== Streptococcus pneumoniae walR – Transcriptional regulatory protein WalR [A0A0H2UQ68] ==

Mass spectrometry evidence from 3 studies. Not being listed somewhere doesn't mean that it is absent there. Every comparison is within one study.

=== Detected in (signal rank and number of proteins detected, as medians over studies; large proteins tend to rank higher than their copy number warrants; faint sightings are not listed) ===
* cultured cells  #520 of 1100 (3 studies, 430 to 640)

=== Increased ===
* Streptococcus pneumoniae strain BHN100 cultured to exponential phase | in vivo-mimicking metal medium (IVM-CDM) vs standard CDM | 1.9× (n=3)
* Streptococcus pneumoniae strain BHN418 cultured to exponential phase | in vivo-mimicking metal medium (IVM-CDM) vs standard CDM | 2.2× (n=3)